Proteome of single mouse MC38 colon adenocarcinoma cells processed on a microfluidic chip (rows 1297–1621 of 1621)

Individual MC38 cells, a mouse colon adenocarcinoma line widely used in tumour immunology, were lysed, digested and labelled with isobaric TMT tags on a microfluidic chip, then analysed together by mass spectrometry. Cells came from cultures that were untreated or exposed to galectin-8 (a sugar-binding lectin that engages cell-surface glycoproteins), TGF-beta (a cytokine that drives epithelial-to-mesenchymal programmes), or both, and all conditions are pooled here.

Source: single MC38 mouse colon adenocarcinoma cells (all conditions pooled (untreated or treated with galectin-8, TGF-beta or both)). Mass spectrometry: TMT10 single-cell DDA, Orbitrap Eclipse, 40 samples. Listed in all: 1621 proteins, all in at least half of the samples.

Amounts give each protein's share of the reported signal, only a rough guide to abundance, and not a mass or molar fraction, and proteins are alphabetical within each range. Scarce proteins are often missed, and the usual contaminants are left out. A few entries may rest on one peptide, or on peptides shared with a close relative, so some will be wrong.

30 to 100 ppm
- Aatf – Protein AATF [Q9JKX4]
- Abcb1b – ATP-dependent translocase ABCB1 [P06795]
- Abcb6 – ATP-binding cassette sub-family B member 6 [Q9DC29]
- Acaa2 – 3-ketoacyl-CoA thiolase, mitochondrial [Q8BWT1]
- Acaca – Acetyl-CoA carboxylase 1 [Q5SWU9]
- Acta2 – Actin, aortic smooth muscle [P62737]
- Actn3 – Alpha-actinin-3 [O88990]
- Agk – Acylglycerol kinase, mitochondrial [Q9ESW4]
- Ahsa2 – Activator of 90 kDa heat shock protein ATPase homolog 2 [Q8N9S3]
- Akap8 – A-kinase anchor protein 8 [Q9DBR0]
- Ankrd17 – Ankyrin repeat domain-containing protein 17 [Q99NH0]
- Ap3d1 – AP-3 complex subunit delta-1 [O54774]
- Arf6 – ADP-ribosylation factor 6 [P62331]
- Arhgap1 – Rho GTPase-activating protein 1 [Q5FWK3]
- Ass1 – Argininosuccinate synthase [P16460]
- Atf7ip – Activating transcription factor 7-interacting protein 1 [Q7TT18]
- Atg3 – Ubiquitin-like-conjugating enzyme ATG3 [Q9CPX6]
- Atp2b1 – Plasma membrane calcium-transporting ATPase 1 [G5E829]
- Atp5me – ATP synthase F(0) complex subunit e, mitochondrial [Q06185]
- Atp6v1h – V-type proton ATPase subunit H [Q8BVE3]
- Bclaf1 – Bcl-2-associated transcription factor 1 [Q8K019]
- Blmh – Bleomycin hydrolase [Q8R016]
- Bola1 – BolA-like protein 1 [Q9D8S9]
- Cab39 – Calcium-binding protein 39 [Q06138]
- Capn2 – Calpain-2 catalytic subunit [O08529]
- Capns1 – Calpain small subunit 1 [O88456]
- Capzb – F-actin-capping protein subunit beta [P47757]
- Ccdc43 – Coiled-coil domain-containing protein 43 [Q9CR29]
- Cd47 – Leukocyte surface antigen CD47 [Q61735]
- Cda – Cytidine deaminase [P56389]
- Cdca8 – Borealin [Q8BHX3]
- Cdk11b – Cyclin-dependent kinase 11B [P24788]
- Cds2 – Phosphatidate cytidylyltransferase 2 [Q99L43]
- Cep55 – Centrosomal protein of 55 kDa [Q8BT07]
- Cetn2 – Centrin-2 [Q9R1K9]
- Cetn3 – Centrin-3 [O35648]
- Cfap43 – Cilia- and flagella-associated protein 43 [E9Q7R9]
- Cfl2 – Cofilin-2 [P45591]
- Chchd2 – Coiled-coil-helix-coiled-coil-helix domain-containing protein 2 [Q9D1L0]
- Chchd3 – MICOS complex subunit Mic19 [Q9CRB9]
- Clip1 – CAP-Gly domain-containing linker protein 1 [Q922J3]
- Clptm1 – Putative lipid scramblase CLPTM1 [Q8VBZ3]
- Cobll1 – Cordon-bleu protein-like 1 [Q3UMF0]
- Coil – Coilin [Q5SU73]
- Colgalt1 – Procollagen galactosyltransferase 1 [Q8K297]
- Commd8 – COMM domain-containing protein 8 [Q9CZG3]
- Comt – Catechol O-methyltransferase [O88587]
- Cops8 – COP9 signalosome complex subunit 8 [Q8VBV7]
- Crkl – Crk-like protein [P47941]
- Crot – Peroxisomal carnitine O-octanoyltransferase [Q9DC50]
- Csrp1 – Cysteine and glycine-rich protein 1 [P97315]
- Cul4b – Cullin-4B [A2A432]
- Cyrib – CYFIP-related Rac1 interactor B [Q921M7]
- Dctn1 – Dynactin subunit 1 [O08788]
- Ddr2 – Discoidin domain-containing receptor 2 [Q62371]
- Dimt1 – Dimethyladenosine transferase [Q9D0D4]
- Dlg1 – Disks large homolog 1 [Q811D0]
- Dnaja3 – DnaJ homolog subfamily A member 3, mitochondrial [Q99M87]
- Dnajb4 – DnaJ homolog subfamily B member 4 [Q9D832]
- Dnajc9 – DnaJ homolog subfamily C member 9 [Q91WN1]
- Dnm1l – Dynamin-1-like protein [Q8K1M6]
- Eci1 – Enoyl-CoA delta isomerase 1, mitochondrial [P42125]
- Ehd4 – EH domain-containing protein 4 [Q9EQP2]
- Eif2b1 – Translation initiation factor eIF2B subunit alpha [Q99LC8]
- Elac2 – Zinc phosphodiesterase ELAC protein 2 [Q80Y81]
- Eny2 – Transcription and mRNA export factor ENY2 [Q9JIX0]
- Eps15 – Epidermal growth factor receptor substrate 15 [P42567]
- Erlin2 – Erlin-2 [Q8BFZ9]
- Erp44 – Endoplasmic reticulum resident protein 44 [Q9D1Q6]
- Ewsr1 – RNA-binding protein EWS [Q61545]
- Fam114a2 – Protein FAM114A2 [Q8VE88]
- Fhod1 – FH1/FH2 domain-containing protein 1 [Q6P9Q4]
- Fkbp5 – Peptidyl-prolyl cis-trans isomerase FKBP5 [Q64378]
- Fmr1 – Fragile X messenger ribonucleoprotein 1 [P35922]
- Fn1 – Fibronectin [P11276]
- Fosl1 – Fos-related antigen 1 [P48755]
- Gapvd1 – GTPase-activating protein and VPS9 domain-containing protein 1 [Q6PAR5]
- Gatad2b – Transcriptional repressor p66-beta [Q8VHR5]
- Gclc – Glutamate--cysteine ligase catalytic subunit [P97494]
- Gigyf2 – GRB10-interacting GYF protein 2 [Q6Y7W8]
- Glg1 – Golgi apparatus protein 1 [Q61543]
- Gnai2 – Guanine nucleotide-binding protein G(i) subunit alpha-2 [P08752]
- Gnai3 – Guanine nucleotide-binding protein G(i) subunit alpha-3 [Q9DC51]
- Gnas – Guanine nucleotide-binding protein G(s) subunit alpha isoforms XLas [Q6R0H7]
- Got1 – Aspartate aminotransferase, cytoplasmic [P05201]
- Gtf2f1 – General transcription factor IIF subunit 1 [Q3THK3]
- Guk1 – Guanylate kinase [Q64520]
- Hibadh – 3-hydroxyisobutyrate dehydrogenase, mitochondrial [Q99L13]
- Hmgn2 – Non-histone chromosomal protein HMG-17 [P09602]
- Idh3g – Isocitrate dehydrogenase [NAD] subunit gamma 1, mitochondrial [P70404]
- Ifi35 – Interferon-induced 35 kDa protein homolog [Q9D8C4]
- Inpp1 – Inositol polyphosphate 1-phosphatase [P49442]
- Itpr3 – Inositol 1,4,5-trisphosphate-gated calcium channel ITPR3 [P70227]
- Jmjd6 – Bifunctional arginine demethylase and lysyl-hydroxylase JMJD6 [Q9ERI5]
- Jup – Junction plakoglobin [Q02257]
- Kif15 – Kinesin-like protein KIF15 [Q6P9L6]
- Kif23 – Kinesin-like protein KIF23 [E9Q5G3]
- Kpna3 – Importin subunit alpha-4 [O35344]
- Lamtor3 – Ragulator complex protein LAMTOR3 [O88653]
- Lmnb2 – Lamin-B2 [P21619]
- Man2a1 – Alpha-mannosidase 2 [P27046]
- Memo1 – Protein MEMO1 [Q91VH6]
- Micos13 – MICOS complex subunit MIC13 [Q8R404]
- Mob1b – MOB kinase activator 1B [Q8BPB0]
- Mogs – Mannosyl-oligosaccharide glucosidase [Q80UM7]
- Msh2 – DNA mismatch repair protein Msh2 [P43247]
- Msi2 – RNA-binding protein Musashi homolog 2 [Q920Q6]
- Mtpap – Poly(A) RNA polymerase, mitochondrial [Q9D0D3]
- Ndufb11 – NADH dehydrogenase [ubiquinone] 1 beta subcomplex subunit 11, mitochondrial [O09111]
- Nip7 – 60S ribosome subunit biogenesis protein NIP7 homolog [Q9CXK8]
- Nol7 – U3 small nucleolar RNA-associated protein NOL7 [Q9D7Z3]
- Nop53 – Ribosome biogenesis protein NOP53 [Q8BK35]
- Nrbp1 – Nuclear receptor-binding protein [Q99J45]
- Nubpl – Iron-sulfur cluster transfer protein NUBPL [Q9CWD8]
- Nup214 – Nuclear pore complex protein Nup214 [Q80U93]
- Nup98 – Nuclear pore complex protein Nup98-Nup96 [Q6PFD9]
- Otud6b – Deubiquitinase OTUD6B [Q8K2H2]
- P3h1 – Prolyl 3-hydroxylase 1 [Q3V1T4]
- Pard3 – Partitioning defective 3 homolog [Q99NH2]
- Phykpl – 5-phosphohydroxy-L-lysine phospho-lyase [Q8R1K4]
- Pitpna – Phosphatidylinositol transfer protein alpha isoform [P53810]
- Plcb3 – 1-phosphatidylinositol 4,5-bisphosphate phosphodiesterase beta-3 [P51432]
- Plod3 – Multifunctional procollagen lysine hydroxylase and glycosyltransferase LH3 [Q9R0E1]
- Pmm2 – Phosphomannomutase 2 [Q9Z2M7]
- Pno1 – RNA-binding protein PNO1 [Q9CPS7]
- Ppih – Peptidyl-prolyl cis-trans isomerase H [Q9D868]
- Ppil4 – Peptidyl-prolyl cis-trans isomerase-like 4 [Q9CXG3]
- Ppp1cb – Serine/threonine-protein phosphatase PP1-beta catalytic subunit [P62141]
- Ppp1r14b – Protein phosphatase 1 regulatory subunit 14B [Q62084]
- Ppp2cb – Serine/threonine-protein phosphatase 2A catalytic subunit beta isoform [P62715]
- Ppp3r1 – Calcineurin subunit B type 1 [Q63810]
- Ppp6c – Serine/threonine-protein phosphatase 6 catalytic subunit [Q9CQR6]
- Prkcd – Protein kinase C delta type [P28867]
- Prmt5 – Protein arginine N-methyltransferase 5 [Q8CIG8]
- Prp4k – Serine/threonine-protein kinase PRP4 homolog [Q61136]
- Prune1 – Exopolyphosphatase PRUNE1 [Q8BIW1]
- Prxl2a – Peroxiredoxin-like 2A [Q9CYH2]
- Ptcd3 – Small ribosomal subunit protein mS39 [Q14C51]
- Pum1 – Pumilio homolog 1 [Q80U78]
- Rab18 – Ras-related protein Rab-18 [P35293]
- Rab3gap2 – Rab3 GTPase-activating protein non-catalytic subunit [Q8BMG7]
- Rab8a – Ras-related protein Rab-8A [P55258]
- Racgap1 – Rac GTPase-activating protein 1 [Q9WVM1]
- Rbbp7 – Histone-binding protein RBBP7 [Q60973]
- Rexo2 – Oligoribonuclease, mitochondrial [Q9D8S4]
- Rfc4 – Replication factor C subunit 4 [Q99J62]
- Rnaseh2a – Ribonuclease H2 subunit A [Q9CWY8]
- Rnf20 – E3 ubiquitin-protein ligase BRE1A [Q5DTM8]
- Rnf40 – E3 ubiquitin-protein ligase BRE1B [Q3U319]
- Rnmt – mRNA cap guanine-N(7) methyltransferase [Q9D0L8]
- Rnps1 – RNA-binding protein with serine-rich domain 1 [Q99M28]
- Rpa3 – Replication protein A 14 kDa subunit [Q9CQ71]
- Rrp7a – Ribosomal RNA-processing protein 7 homolog A [Q9D1C9]
- S100a1 – Protein S100-A1 [P56565]
- Scamp3 – Secretory carrier-associated membrane protein 3 [O35609]
- Scpep1 – Retinoid-inducible serine carboxypeptidase [Q920A5]
- Sec23a – Protein transport protein Sec23A [Q01405]
- Selenof – Selenoprotein F [Q9ERR7]
- Septin8 – Septin-8 [Q8CHH9]
- Sf3b6 – Splicing factor 3B subunit 6 [P59708]
- Sfxn3 – Sideroflexin-3 [Q91V61]
- Sgpl1 – Sphingosine-1-phosphate lyase 1 [Q8R0X7]
- Skic8 – Superkiller complex protein 8 [Q9ERF3]
- Slc25a12 – Electrogenic aspartate/glutamate antiporter SLC25A12, mitochondrial [Q8BH59]
- Slc7a5 – Large neutral amino acids transporter small subunit 1 [Q9Z127]
- Smarca4 – SWI/SNF-related matrix-associated actin-dependent regulator of chromatin subfamily A member 4 [Q3TKT4]
- Smarcc2 – SWI/SNF complex subunit SMARCC2 [Q6PDG5]
- Smndc1 – Survival of motor neuron-related-splicing factor 30 [Q8BGT7]
- Snap47 – Synaptosomal-associated protein 47 [Q8R570]
- Snrpb2 – U2 small nuclear ribonucleoprotein B'' [Q9CQI7]
- Snx12 – Sorting nexin-12 [O70493]
- Snx6 – Sorting nexin-6 [Q6P8X1]
- Snx7 – Sorting nexin-7 [Q9CY18]
- Stam2 – Signal transducing adapter molecule 2 [O88811]
- Stau1 – Double-stranded RNA-binding protein Staufen homolog 1 [Q9Z108]
- Stoml2 – Stomatin-like protein 2, mitochondrial [Q99JB2]
- Stxbp1 – Syntaxin-binding protein 1 [O08599]
- Surf1 – Surfeit locus protein 1 [P09925]
- Swi5 – DNA repair protein SWI5 homolog [Q8K3D3]
- Syap1 – Synapse-associated protein 1 [Q9D5V6]
- Taco1 – Translational activator of cytochrome c oxidase 1 [Q8K0Z7]
- Tapbp – Tapasin [Q9R233]
- Tbcd – Tubulin-specific chaperone D [Q8BYA0]
- Tbrg4 – FAST kinase domain-containing protein 4 [Q91YM4]
- Tes – Testin [P47226]
- Thumpd1 – THUMP domain-containing protein 1 [Q99J36]
- Thumpd3 – tRNA (guanine(6)-N(2))-methyltransferase THUMP3 [P97770]
- Tigar – Fructose-2,6-bisphosphatase TIGAR [Q8BZA9]
- Timm13 – Mitochondrial import inner membrane translocase subunit Tim13 [P62075]
- Tiprl – TIP41-like protein [Q8BH58]
- Tkfc – Triokinase/FMN cyclase [Q8VC30]
- Tmed5 – Transmembrane emp24 domain-containing protein 5 [Q9CXE7]
- Tmem165 – Putative divalent cation/proton antiporter TMEM165 [P52875]
- Tmx3 – Protein disulfide-isomerase TMX3 [Q8BXZ1]
- Tomm22 – Mitochondrial import receptor subunit TOM22 homolog [Q9CPQ3]
- Top2b – DNA topoisomerase 2-beta [Q64511]
- Tpm2 – Tropomyosin beta chain [P58774]
- Trmt1l – tRNA (guanine(27)-N(2))-dimethyltransferase [A2RSY6]
- Tsfm – Elongation factor Ts, mitochondrial [Q9CZR8]
- Tsr1 – Pre-rRNA-processing protein TSR1 homolog [Q5SWD9]
- Ttc28 – Tetratricopeptide repeat protein 28 [Q80XJ3]
- Tubb1 – Tubulin beta-1 chain [A2AQ07]
- Uba3 – NEDD8-activating enzyme E1 catalytic subunit [Q8C878]
- Ube2o – (E3-independent) E2 ubiquitin-conjugating enzyme UBE2O [Q6ZPJ3]
- Ubqln1 – Ubiquilin-1 [Q8R317]
- Uck2 – Uridine-cytidine kinase 2 [Q99PM9]
- Ufc1 – Ubiquitin-fold modifier-conjugating enzyme 1 [Q9CR09]
- Uhrf1 – E3 ubiquitin-protein ligase UHRF1 [Q8VDF2]
- Usp4 – Ubiquitin carboxyl-terminal hydrolase 4 [P35123]
- Usp9x – Ubiquitin carboxyl-terminal hydrolase 9X [P70398]
- Utp14b – U3 small nucleolar RNA-associated protein 14 homolog B [Q6EJB6]
- Utp3 – Something about silencing protein 10 [Q9JI13]
- Utp4 – U3 small nucleolar RNA-associated protein 4 homolog [Q8R2N2]
- Xrn2 – 5'-3' exoribonuclease 2 [Q9DBR1]
- Ythdf1 – YTH domain-containing family protein 1 [P59326]
- Zcchc8 – Zinc finger CCHC domain-containing protein 8 [Q9CYA6]
- Zfand6 – AN1-type zinc finger protein 6 [Q9DCH6]
- Znf598 – E3 ubiquitin-protein ligase ZNF598 [Q80YR4]
- Znf622 – Cytoplasmic 60S subunit biogenesis factor ZNF622 [Q91VY9]
- Znf638 – Zinc finger protein 638 [Q61464]

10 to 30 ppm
- Abcd3 – ATP-binding cassette sub-family D member 3 [P55096]
- Acads – Short-chain specific acyl-CoA dehydrogenase, mitochondrial [Q07417]
- Acbd3 – Golgi resident protein GCP60 [Q8BMP6]
- Akap9 – A-kinase anchor protein 9 [Q70FJ1]
- Ap2b1 – AP-2 complex subunit beta [Q9DBG3]
- Arfrp1 – ADP-ribosylation factor-related protein 1 [Q8BXL7]
- Arhgap17 – Rho GTPase-activating protein 17 [Q3UIA2]
- Arid1a – AT-rich interactive domain-containing protein 1A [A2BH40]
- Atp5mg – ATP synthase F(0) complex subunit g, mitochondrial [Q9CPQ8]
- Atp6ap1 – V-type proton ATPase subunit S1 [Q9R1Q9]
- Aven – Cell death regulator Aven [Q9D9K3]
- Babam2 – BRISC and BRCA1-A complex member 2 [Q8K3W0]
- Camk2d – Calcium/calmodulin-dependent protein kinase type II subunit delta [Q6PHZ2]
- Cand2 – Cullin-associated NEDD8-dissociated protein 2 [Q6ZQ73]
- Cdk7 – Cyclin-dependent kinase 7 [Q03147]
- Chmp3 – Charged multivesicular body protein 3 [Q9CQ10]
- Cmtr1 – Cap-specific mRNA (nucleoside-2'-O-)-methyltransferase 1 [Q9DBC3]
- Cops9 – COP9 signalosome complex subunit 9 [Q3U898]
- Ctsb – Cathepsin B [P10605]
- Dbndd1 – Dysbindin domain-containing protein 1 [Q9CZ00]
- Dctn5 – Dynactin subunit 5 [Q9QZB9]
- Dtx3l – E3 ubiquitin-protein ligase DTX3L [Q3UIR3]
- Eif2ak2 – Interferon-induced, double-stranded RNA-activated protein kinase [Q03963]
- Elp1 – Elongator complex protein 1 [Q7TT37]
- Emg1 – Ribosomal RNA small subunit methyltransferase NEP1 [O35130]
- Eps8 – Epidermal growth factor receptor kinase substrate 8 [Q08509]
- Erap1 – Endoplasmic reticulum aminopeptidase 1 [Q9EQH2]
- Fam98a – Protein FAM98A [Q3TJZ6]
- Fnbp4 – Formin-binding protein 4 [Q6ZQ03]
- Fto – Alpha-ketoglutarate-dependent dioxygenase FTO [Q8BGW1]
- Gbe1 – 1,4-alpha-glucan-branching enzyme [Q9D6Y9]
- Gbp2 – Guanylate-binding protein 2 [Q9Z0E6]
- Get4 – Golgi to ER traffic protein 4 homolog [Q9D1H7]
- Gmds – GDP-mannose 4,6 dehydratase [Q8K0C9]
- Grcc10 – Protein C10 [O35127]
- Gtf2e2 – General transcription factor IIE subunit 2 [Q9D902]
- Gtpbp4 – GTP-binding protein 4 [Q99ME9]
- Hs1bp3 – HCLS1-binding protein 3 [Q3TC93]
- Ilf2 – Interleukin enhancer-binding factor 2 [Q9CXY6]
- Itgav – Integrin alpha-V [P43406]
- Lamtor2 – Ragulator complex protein LAMTOR2 [Q9JHS3]
- Lrrc40 – Leucine-rich repeat-containing protein 40 [Q9CRC8]
- Lsm12 – Protein LSM12 [Q9D0R8]
- Mad2l1 – Mitotic spindle assembly checkpoint protein MAD2A [Q9Z1B5]
- Mbd3 – Methyl-CpG-binding domain protein 3 [Q9Z2D8]
- Mrpl40 – Large ribosomal subunit protein mL40 [Q9Z2Q5]
- Mtch2 – Mitochondrial carrier homolog 2 [Q791V5]
- Ncapd2 – Condensin complex subunit 1 [Q8K2Z4]
- Ndufs1 – NADH-ubiquinone oxidoreductase 75 kDa subunit, mitochondrial [Q91VD9]
- Nisch – Nischarin [Q80TM9]
- Nle1 – Notchless protein homolog 1 [Q8VEJ4]
- Nubp2 – Cytosolic Fe-S cluster assembly factor NUBP2 [Q9R061]
- Nxf1 – Nuclear RNA export factor 1 [Q99JX7]
- Ogt – UDP-N-acetylglucosamine--peptide N-acetylglucosaminyltransferase 110 kDa subunit [Q8CGY8]
- Oxsr1 – Serine/threonine-protein kinase OSR1 [Q6P9R2]
- Padi4 – Protein-arginine deiminase type-4 [Q9Z183]
- Pafah1b2 – Platelet-activating factor acetylhydrolase IB subunit alpha2 [Q61206]
- Pak1ip1 – p21-activated protein kinase-interacting protein 1 [Q9DCE5]
- Papolg – Poly(A) polymerase gamma [Q6PCL9]
- Parp9 – Protein mono-ADP-ribosyltransferase PARP9 [Q8CAS9]
- Pithd1 – PITH domain-containing protein 1 [Q8BWR2]
- Pkn2 – Serine/threonine-protein kinase N2 [Q8BWW9]
- Plscr1 – Phospholipid scramblase 1 [Q9JJ00]
- Pofut1 – GDP-fucose protein O-fucosyltransferase 1 [Q91ZW2]
- Prpf31 – U4/U6 small nuclear ribonucleoprotein Prp31 [Q8CCF0]
- Psmd5 – 26S proteasome non-ATPase regulatory subunit 5 [Q8BJY1]
- Rhoa – Transforming protein RhoA [Q9QUI0]
- Rnpep – Aminopeptidase B [Q8VCT3]
- Rrs1 – Ribosome biogenesis regulatory protein homolog [Q9CYH6]
- Setd3 – Actin-histidine N-methyltransferase [Q91WC0]
- Slu7 – Pre-mRNA-splicing factor SLU7 [Q8BHJ9]
- Sorbs1 – Sorbin and SH3 domain-containing protein 1 [Q62417]
- Spc25 – Kinetochore protein Spc25 [Q3UA16]
- Sptlc2 – Serine palmitoyltransferase 2 [P97363]
- Stk4 – Serine/threonine-protein kinase 4 [Q9JI11]
- Stx12 – Syntaxin-12 [Q9ER00]
- Supt6h – Transcription elongation factor SPT6 [Q62383]
- Tatdn1 – Deoxyribonuclease TATDN1 [Q6P8M1]
- Tbc1d5 – TBC1 domain family member 5 [Q80XQ2]
- Timeless – Protein timeless homolog [Q9R1X4]
- Timm44 – Mitochondrial import inner membrane translocase subunit TIM44 [O35857]
- Timm50 – Mitochondrial import inner membrane translocase subunit TIM50 [Q9D880]
- Tomm20 – Mitochondrial import receptor subunit TOM20 homolog [Q9DCC8]
- Txndc9 – Thioredoxin domain-containing protein 9 [Q9CQ79]
- Ufl1 – E3 UFM1-protein ligase 1 [Q8CCJ3]
- Upf2 – Regulator of nonsense transcripts 2 [A2AT37]
- Urm1 – Ubiquitin-related modifier 1 [Q9D2P4]
- Virma – Protein virilizer homolog [A2AIV2]
- Vps37b – Vacuolar protein sorting-associated protein 37B [Q8R0J7]
- Wapl – Wings apart-like protein homolog [Q65Z40]
- Washc2 – WASH complex subunit 2 [Q6PGL7]
- Washc4 – WASH complex subunit 4 [Q3UMB9]
- Wdr44 – WD repeat-containing protein 44 [Q6NVE8]
- Xpnpep1 – Xaa-Pro aminopeptidase 1 [Q6P1B1]
- Xpo4 – Exportin-4 [Q9ESJ0]
- Zmym2 – Zinc finger MYM-type protein 2 [Q9CU65]
- Zwilch – Protein zwilch homolog [Q8R060]

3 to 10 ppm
- Dck – Deoxycytidine kinase [P43346]
- Mob4 – MOB-like protein phocein [Q6PEB6]
- Mpp1 – 55 kDa erythrocyte membrane protein [P70290]
- Prkag1 – 5'-AMP-activated protein kinase subunit gamma-1 [O54950]
- Rfc5 – Replication factor C subunit 5 [Q9D0F6]
- Sdcbp – Syntenin-1 [O08992]
- Slc25a10 – Mitochondrial dicarboxylate carrier [Q9QZD8]
- Twf2 – Twinfilin-2 [Q9Z0P5]